== Lipids in bronchoalveolar lavage fluid from healthy human volunteers (negative-mode LC-MS) ==

Saline was instilled into the lungs of healthy volunteers and suctioned back, and the cell-free supernatant was analysed by reversed-phase liquid chromatography–mass spectrometry in negative ion mode. The lining fluid of the distal lung is dominated by pulmonary surfactant, a mix of phospholipids and proteins secreted by alveolar type II cells. These healthy subjects were the control group of a pilot comparison with mild and severe asthma.

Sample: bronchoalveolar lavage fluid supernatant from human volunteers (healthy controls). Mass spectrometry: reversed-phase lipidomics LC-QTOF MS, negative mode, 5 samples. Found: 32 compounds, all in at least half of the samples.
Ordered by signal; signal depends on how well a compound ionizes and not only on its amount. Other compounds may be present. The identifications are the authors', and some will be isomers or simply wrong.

1. PC 32:0
2. PC 32:1
3. PC 34:1
4. Cer 34:1;O2
5. PC 34:2
6. PC 34:0
7. FA 18:2
8. PC 36:2
9. PE 36:3
10. PC 36:4
11. PE O-38:6
12. PE 36:2
13. PE 34:1
14. PE P-38:4 or PE O-38:5
15. PC 36:3
16. SM 34:1;O2
17. PE P-36:4 or PE O-36:5
18. Cer 42:2
19. PC 33:1
20. PE 38:4
21. PC 32:2
22. SM 42:1;O2
23. PC O-32:0
24. Cer 42:1;O2
25. Cer 40:1;O2
26. SM 42:2
27. PC O-32:1
28. PC 38:4
29. FA 20:4
30. PE O-36:2 or PE P-36:1
31. Cer 38:1
32. SM 40:1;O2

PC 32:0, the mass of dipalmitoyl-PC, the main surface-active surfactant lipid, tops the list, followed by other phosphatidylcholines. Negative mode also picks up ethanolamine plasmalogens, ceramides and free fatty acids such as linoleic and arachidonic acid. Intensities are not corrected for ionisation efficiency, so classes cannot be compared directly.